== Tyrosine-phosphorylation sites in human pancreatic ductal adenocarcinoma versus non-tumour pancreas ==

Phosphotyrosine-containing peptides were enriched with an engineered SH2 'superbinder' domain from human pancreatic ductal adenocarcinoma (PDAC) tissue and from non-tumour pancreatic tissue, then quantified label-free. Tyrosine phosphorylation is set mainly by receptor and cytoplasmic tyrosine kinases, so these sites report on growth-factor and adhesion signalling in each tissue.

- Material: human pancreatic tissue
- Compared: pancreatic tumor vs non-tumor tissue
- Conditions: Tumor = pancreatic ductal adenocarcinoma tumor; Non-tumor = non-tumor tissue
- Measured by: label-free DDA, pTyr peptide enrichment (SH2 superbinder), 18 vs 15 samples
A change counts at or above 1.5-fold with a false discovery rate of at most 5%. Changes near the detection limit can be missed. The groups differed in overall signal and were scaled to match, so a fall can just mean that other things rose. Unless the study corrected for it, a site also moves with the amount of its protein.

Of 1032 phosphorylation sites compared, 65 were higher and 47 lower in “Tumor” than in “Non-tumor”.

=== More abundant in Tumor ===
EPS8 Y774 (Epidermal growth factor receptor kinase substrate 8) [Q12929]: 30-fold, 15/15 agree; MUC1 Y1212 (Mucin-1) [P15941]: 17-fold, 15/17 agree; MUC1 T1214 (Mucin-1) [P15941]: 14-fold, 14/16 agree; PROM1 Y852 (Prominin-1) [O43490]: 13-fold, 11/11 agree; S100A9 T113 (Protein S100-A9) [P06702]: 11-fold, 15/18 agree; TRA2B S99 (Transformer-2 protein homolog beta) [P62995]: 11-fold, 14/15 agree; ADAM9 Y769 (Disintegrin and metalloproteinase domain-containing protein 9) [Q13443]: 9.5-fold, 14/14 agree; MISP S471 (Mitotic interactor and substrate of PLK1) [Q8IVT2]: 9.3-fold, 11/11 agree; LMNA S390 (Prelamin-A/C) [P02545]: 8.5-fold, 18/18 agree; CYSTM1 Y64 (Cysteine-rich and transmembrane domain-containing protein 1) [Q9H1C7]: 8.1-fold, 15/15 agree; SPP1 S234 (Osteopontin) [P10451]: 7-fold, 13/14 agree; ESYT1 S820 (Extended synaptotagmin-1) [Q9BSJ8]: 7-fold, 14/14 agree; SEPT2 S73 (Septin-2) [H7C2Y0]: 6.8-fold, 15/15 agree; BARGIN S270 (Bargin) [Q6ZT62]: 6.6-fold, 10/10 agree; SPP1 S224 (Osteopontin) [P10451]: 6.2-fold, 10/11 agree; TRA2B S95 (Transformer-2 protein homolog beta) [P62995]: 5.8-fold, 14/15 agree; DPYSL3 S522 (Dihydropyrimidinase-related protein 3) [Q14195]: 5.6-fold, 14/15 agree; LMNA S392 (Prelamin-A/C) [P02545]: 5.2-fold, 16/18 agree; IWS1 S198 (Protein IWS1 homolog) [Q96ST2]: 5.1-fold, 8/9 agree; BARGIN S183 (Bargin) [Q6ZT62]: 5.1-fold, 10/10 agree; WWTR1 S89 (WW domain-containing transcription regulator protein 1) [Q9GZV5]: 5.1-fold, 10/10 agree; PLXDC2 S506 (Plexin domain-containing protein 2) [Q6UX71]: 4.9-fold, 12/12 agree; PGM2L1 S175 (Glucose 1,6-bisphosphate synthase) [Q6PCE3]: 4.9-fold, 14/14 agree.
GTF3C2 S901 (General transcription factor 3C polypeptide 2) [Q8WUA4]: 4.6-fold, 10/10 agree; PRICKLE3 S437 (Prickle-like protein 3) [O43900]: 4.5-fold, 14/14 agree; CDK2 T14 (Cyclin-dependent kinase 1) [P24941]: 4.5-fold, 16/16 agree; SRRM1 S713 (Serine/arginine repetitive matrix protein 1) [Q8IYB3]: 4.4-fold, 9/10 agree; PML S505 (Protein PML) [P29590]: 4.3-fold, 8/8 agree; FLNA S2152 (Filamin-A) [P21333]: 4.2-fold, 17/17 agree; FRMD6 S544 (FERM domain-containing protein 6) [Q96NE9]: 4.2-fold, 16/16 agree; VCL S721 (Vinculin) [P18206]: 4.1-fold, 16/16 agree; ADAM9 T761 (Disintegrin and metalloproteinase domain-containing protein 9) [Q13443]: 4.1-fold, 16/16 agree; PGAM1 S14 (Phosphoglycerate mutase 1) [P18669]: 4.1-fold, 18/18 agree; CHUK S576 (Inhibitor of nuclear factor kappa-B kinase subunit alpha) [O15111]: 4-fold, 10/10 agree; HSP90AA1 S263 (Heat shock protein HSP 90-alpha) [P07900]: 4-fold, 12/12 agree; TRIM11 S85 (E3 ubiquitin-protein ligase TRIM11) [Q96F44]: 3.9-fold, 10/10 agree; PLA2G4A S437 (Cytosolic phospholipase A2) [P47712]: 3.7-fold, 11/12 agree; PDLIM7 T251 (PDZ and LIM domain protein 7) [Q9NR12]: 3.7-fold, 16/17 agree; PTS S19 (6-pyruvoyl tetrahydrobiopterin synthase) [Q03393]: 3.5-fold, 11/12 agree; NCOR2 S1553 (Nuclear receptor corepressor 2) [C9J7T7]: 3.5-fold, 9/9 agree; BCLAF1 S290 (Bcl-2-associated transcription factor 1) [Q9NYF8]: 3.4-fold, 13/13 agree; IWS1 S196 (Protein IWS1 homolog) [Q96ST2]: 3.4-fold, 12/13 agree; SPECC1 S425 (Cytospin-B) [Q5M775]: 3.4-fold, 13/14 agree; RBM39 S97 (RNA-binding protein 39) [Q14498]: 3.2-fold, 5/6 agree; UHRF1BP1L S68 (UHRF1-binding protein 1-like) [F8W665]: 3.2-fold, 16/17 agree; FHL2 Y346 (Four and a half LIM domains protein 2) [J3KNW4]: 3.2-fold, 13/13 agree.
AHNAK S5782 (Neuroblast differentiation-associated protein AHNAK) [Q09666]: 3.1-fold, 8/8 agree; PRPF40B S764 (Pre-mRNA-processing factor 40 homolog B) [Q6NWY9]: 3.1-fold, 14/14 agree; LDHA Y10 (L-lactate dehydrogenase A chain) [P00338]: 3.1-fold, 16/17 agree; MYOF S1915 (Myoferlin) [Q9NZM1]: 3.1-fold, 12/12 agree; SDC4 Y197 (Syndecan-4) [P31431]: 3-fold, 11/11 agree; SPARCL1 S295 (SPARC-like protein 1) [Q14515]: 3-fold, 17/17 agree; TAGLN2 Y8 (Transgelin-2) [P37802]: 2.9-fold, 11/12 agree; CSRP1 S192 (Cysteine and glycine-rich protein 1) [P21291]: 2.8-fold, 16/18 agree; TF Y536 (Serotransferrin) [P02787]: 2.6-fold, 13/14 agree; TRA2B S264 and/or Y268 (Transformer-2 protein homolog beta) [P62995]: 2.6-fold, 14/15 agree; MYH9 Y754 (Myosin-9) [P35579]: 2.5-fold, 17/17 agree; THOC2 S1417 (THO complex subunit 2) [Q8NI27]: 2.4-fold, 11/13 agree; SRRM2 S2581 (Serine/arginine repetitive matrix protein 2) [Q9UQ35]: 2.4-fold, 13/14 agree; BCLAF1 S285 (Bcl-2-associated transcription factor 1) [Q9NYF8]: 2.4-fold, 15/15 agree; AMOTL2 S183 (Angiomotin-like protein 2) [Q9Y2J4]: 2.3-fold, 14/14 agree; TLN1 S2040 (Talin-1) [Q9Y490]: 2.2-fold, 16/16 agree; WDR33 S1279 (pre-mRNA 3' end processing protein WDR33) [Q9C0J8]: 2-fold, 12/13 agree; SRRM1 S597 (Serine/arginine repetitive matrix protein 1) [Q8IYB3]: 2-fold, 14/14 agree; ACTG1 S239 (Actin, cytoplasmic 2) [P63261]: 1.8-fold, 16/17 agree.

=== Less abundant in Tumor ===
STT3A Y651 (Dolichyl-diphosphooligosaccharide--protein glycosyltransferase subunit STT3A) [P46977]: 7-fold, 16/18 agree; ANXA4 Y296 (Annexin A4) [P09525]: 6.9-fold, 18/18 agree; IGF1R Y1165 (Tyrosine-protein kinase receptor) [P08069]: 6.2-fold, 7/7 agree; SND1 Y109 (Staphylococcal nuclease domain-containing protein 1) [Q7KZF4]: 6.1-fold, 11/14 agree; GSTA2 Y147 (Glutathione S-transferase A2) [P09210]: 5-fold, 12/12 agree; SLC25A5 Y191 (ADP/ATP translocase 2) [P05141]: 4.6-fold, 9/10 agree; MPP7 Y417 (MAGUK p55 subfamily member 7) [Q5T2T1]: 4.6-fold, 4/4 agree; SYP Y81 (Synaptophysin) [P08247]: 4.6-fold, 7/7 agree; IGF1R Y1161 (Tyrosine-protein kinase receptor) [P08069]: 4.5-fold, 15/15 agree; HSP90B1 Y677 (Endoplasmin) [P14625]: 4.4-fold, 9/9 agree; RPS9 Y96 (40S ribosomal protein S9) [A0A024R4M0]: 4.3-fold, 14/16 agree; TPD52L1 S137 (Tumor protein D53) [Q16890]: 4.2-fold, 18/18 agree; TMEM192 Y213 (Transmembrane protein 192) [Q8IY95]: 4.2-fold, 17/17 agree; SLC25A4 Y191 (ADP/ATP translocase 3) [P12235]: 4-fold, 12/13 agree; HSP90B1 Y401 (Endoplasmin) [P14625]: 4-fold, 5/5 agree; SLC25A5 Y195 (ADP/ATP translocase 2) [P05141]: 4-fold, 12/13 agree; ARFGEF3 S2081 (Brefeldin A-inhibited guanine nucleotide-exchange protein 3) [Q5TH69]: 4-fold, 14/15 agree.
MAPK9 Y185 (Mitogen-activated protein kinase 9) [P45984]: 3.9-fold, 7/8 agree; AP1B1 Y277 (AP-1 complex subunit beta-1) [Q10567]: 3.8-fold, 8/9 agree; ALDH1A1 Y481 (Aldehyde dehydrogenase 1A1) [P00352]: 3.7-fold, 14/16 agree; LYN Y194 (Tyrosine-protein kinase Lyn) [P07948]: 3.5-fold, 14/14 agree; RAB8B Y5 (Ras-related protein Rab-8B) [Q92930]: 3.5-fold, 14/14 agree; DYRK3 Y369 (Dual specificity tyrosine-phosphorylation-regulated kinase 3) [O43781]: 3.4-fold, 16/16 agree; RAB10 Y6 (Ras-related protein Rab-10) [P61026]: 3.3-fold, 7/7 agree; RAB13 Y5 (Ras-related protein Rab-13) [P51153]: 3.2-fold, 14/14 agree; DLG3 Y673 (Disks large homolog 3) [Q92796]: 3-fold, 11/11 agree; CAMSAP3 S368 (Calmodulin-regulated spectrin-associated protein 3) [Q9P1Y5]: 3-fold, 13/14 agree; CYB5R1 Y84 (NADH-cytochrome b5 reductase 1) [Q9UHQ9]: 2.8-fold, 14/14 agree; PMM2 Y145 (Phosphomannomutase) [O15305]: 2.7-fold, 16/17 agree; RPS10 Y12 (40S ribosomal protein S10) [P46783]: 2.7-fold, 17/18 agree; NAXE Y255 (NAD(P)H-hydrate epimerase) [Q8NCW5]: 2.6-fold, 9/10 agree; HDLBP Y437 (Vigilin) [Q00341]: 2.6-fold, 17/18 agree; NIPSNAP1 Y148 (Protein NipSnap homolog 1) [Q9BPW8]: 2.6-fold, 12/12 agree; PRKACB Y69 (cAMP-dependent protein kinase catalytic subunit beta) [P22694]: 2.5-fold, 10/10 agree.
PARD3 Y489 (Partitioning defective 3 homolog) [Q8TEW0]: 2.4-fold, 9/9 agree; NOP58 Y272 (Nucleolar protein 58) [Q9Y2X3]: 2.4-fold, 10/11 agree; ITSN2 Y563 (Intersectin-2) [A0A087WVF7]: 2.4-fold, 10/10 agree; UTRN Y3281 (Utrophin) [P46939]: 2.4-fold, 7/7 agree; AIFM1 T105 (Apoptosis-inducing factor 1, mitochondrial) [O95831]: 2.3-fold, 13/13 agree; MLLT4 Y94 (Afadin) [J3KN01]: 2.3-fold, 15/16 agree; FYN Y185 (Tyrosine-protein kinase Fyn) [P06241]: 2.2-fold, 16/17 agree; EEF1A1P5 Y29 (Putative elongation factor 1-alpha-like 3) [Q5VTE0]: 2.2-fold, 14/14 agree; LDHB Y240 (L-lactate dehydrogenase B chain) [P07195]: 2.1-fold, 15/16 agree; HGS Y216 (Hepatocyte growth factor-regulated tyrosine kinase substrate) [O14964]: 2.1-fold, 16/18 agree; EML4 Y226 (Echinoderm microtubule-associated protein-like 4) [Q9HC35]: 2.1-fold, 17/18 agree; PGAM1 Y92 (Phosphoglycerate mutase 1) [P18669]: 1.9-fold, 18/18 agree; FYN Y213 (Tyrosine-protein kinase Fyn) [P06241]: 1.9-fold, 17/17 agree.

Sites on tumour and cancer-stem-cell markers such as MUC1, PROM1, EPS8 and osteopontin (SPP1) are higher in tumours. Activation-loop sites of IGF1R (Y1161, Y1165) and sites on the islet protein synaptophysin and on ALDH1A1 and GSTA2 are lower, which partly reflects replacement of normal acinar and islet tissue by tumour and stroma rather than signalling changes alone. Site intensities are not corrected for protein amount, and some serine and threonine sites co-purify with the tyrosine-phosphorylated peptides.